# def, Peptide deformylase, Staphylococcus aureus

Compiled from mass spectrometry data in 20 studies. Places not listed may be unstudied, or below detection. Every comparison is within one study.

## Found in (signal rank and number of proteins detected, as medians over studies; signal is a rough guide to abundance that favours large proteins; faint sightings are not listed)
cultured cells | no. 300 of 1300 (18 studies, middle half 240 to 360)

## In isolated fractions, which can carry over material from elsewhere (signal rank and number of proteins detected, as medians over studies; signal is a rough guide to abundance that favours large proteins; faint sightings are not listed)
cultured cells, cytoplasm | no. 200 of 730 (1 study)
cultured cells, culture medium | no. 360 of 1400 (1 study)

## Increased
monensin-resistant mutant 2 vs susceptible parent strain [Staphylococcus aureus USA300 JE2 strains grown in Mueller-Hinton broth]: 1.3-fold (n=2)
monensin-resistant mutant 4 vs susceptible parent strain [Staphylococcus aureus USA300 JE2 strains grown in Mueller-Hinton broth]: 1.4-fold (n=2)
3.13 µM I16 vs DMSO, stationary phase [Staphylococcus aureus NCTC 8325 cultures in stationary growth phase]: 1.6-fold (n=3)
500 µM 2,2-dipyridyl (6 h) vs untreated [Staphylococcus aureus USA300 LAC wild-type cells grown in TSB]: 2-fold (n=3)
6 µM L15 (5 h) vs DMSO [Staphylococcus aureus USA300 Lac (JE2) cells]: 1.8-fold (n=4)

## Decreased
A549 cell infection environment vs TSB medium [ciprofloxacin-resistant Staphylococcus aureus (strain NCTC 8325 background)]: 2.2-fold (n=3)
A549 cell infection environment vs TSB medium [ciprofloxacin-sensitive Staphylococcus aureus (strain NCTC 8325 background)]: 1.9-fold (n=3)
growth on bovine serum vs growth on BHI [Staphylococcus aureus JE2 (MRSA) cultures grown on agar]: 2.5-fold (n=5)
growth in milk vs growth on BHI [Staphylococcus aureus JE2 (MRSA) cultures grown on agar]: 4.8-fold (n=5)
growth in milk vs growth on bovine serum [Staphylococcus aureus JE2 (MRSA) cultures grown on agar]: 1.8-fold (n=5)